# lctlb Lactase-like b, Danio rerio

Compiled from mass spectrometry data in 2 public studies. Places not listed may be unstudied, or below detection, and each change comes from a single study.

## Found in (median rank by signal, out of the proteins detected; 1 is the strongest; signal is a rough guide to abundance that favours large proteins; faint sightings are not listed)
eye: no. 1300 of 2700 (1 study)

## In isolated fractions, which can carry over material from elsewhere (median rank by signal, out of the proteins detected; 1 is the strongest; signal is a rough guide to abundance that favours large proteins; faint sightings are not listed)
lens, nucleus: no. 87 of 1500 (1 study)
lens, cortex: no. 200 of 1600 (1 study)

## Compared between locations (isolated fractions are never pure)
lens of adult wild-type AB zebrafish; lens nucleus vs lens cortex: 3.9x higher (n=3)